**At1g60710 Probable aldo-keto reductase 4 in Arabidopsis thaliana**

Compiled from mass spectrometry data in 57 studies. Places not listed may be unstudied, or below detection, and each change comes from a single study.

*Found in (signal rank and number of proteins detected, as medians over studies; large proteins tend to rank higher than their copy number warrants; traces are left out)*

- dry seed	no. 110 of 2800 (1 study)
- cell suspension culture	no. 350 of 4800 (1 study)
- leaf epidermis	no. 480 of 3700 (1 study)
- seed	no. 340 of 1400 (3 studies, 160 to 400)
- root	no. 720 of 5700 (6 studies, 480 to 4400)
- leaf epidermis (Arabidopsis thaliana with Fusarium graminearum)	no. 630 of 3600 (1 study)
- seedling	no. 720 of 3800 (18 studies, middle half 600 to 920)
- leaf	no. 760 of 2700 (12 studies, middle half 660 to 1100)
- rosette	no. 880 of 3100 (4 studies, 610 to 1600)
- seedling (Arabidopsis thaliana with Actinacidiphila bryophytorum)	no. 820 of 2400 (1 study)
- seedling (Arabidopsis thaliana with Actinacidiphila cocklensis)	no. 860 of 2400 (1 study)
- shoot	no. 1100 of 4100 (4 studies, 840 to 1200)
- cultured cells	no. 1200 of 3500 (3 studies, 990 to 1800)
- whole plant	no. 1400 of 4600 (5 studies, 490 to 2900)

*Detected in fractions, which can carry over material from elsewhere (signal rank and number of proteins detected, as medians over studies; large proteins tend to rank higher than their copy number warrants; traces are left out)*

- cotyledon, soluble fraction	no. 220 of 1800 (1 study)
- seed, monosomes	no. 670 of 6300 (1 study)
- cell suspension culture, soluble fraction	no. 760 of 6000 (1 study)
- hypocotyl, cytosol	no. 570 of 2900 (1 study)
- seed, polysomes	no. 1100 of 5300 (1 study)

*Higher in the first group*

- seeds of Arabidopsis thaliana accession Cvi-0 vs seeds of Arabidopsis thaliana accession Col-0 | Cvi-0 vs Col-0, imbibed seeds, monosomal fraction | 4.3-fold (n=3)
- seeds of Arabidopsis thaliana accession Cvi-0 vs seeds of Arabidopsis thaliana accession Col-0 | Cvi-0 vs Col-0, imbibed seeds, polysomal fraction | 2.1-fold (n=3)
- seedlings of Arabidopsis thaliana Col-0 | 150 mM NaCl for 2 days vs untreated, in Col-0 | 1.6-fold (n=3)

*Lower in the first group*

- Arabidopsis thaliana suspension cell cultures | phosphate vs phosphate-starved | 1.9-fold (n=4)
- seeds of Arabidopsis thaliana Col-0 | 48 h vs 26 h after imbibition | 1.7-fold (n=3)
- seeds of Arabidopsis thaliana accession Col-0 | imbibed (48 h) vs freshly harvested seeds, polysomal fraction | 4-fold (n=3)
- rof1 rof2 double mutant Arabidopsis thaliana seedlings vs wild-type Arabidopsis thaliana seedlings | rof1 rof2 double mutant vs wild type, both at 22 °C | 2-fold (n=3)
- rof1 rof2 double mutant Arabidopsis thaliana seedlings vs wild-type Arabidopsis thaliana seedlings | rof1 rof2 double mutant vs wild type, both after heat acclimation at 37 °C | 1.7-fold (n=3)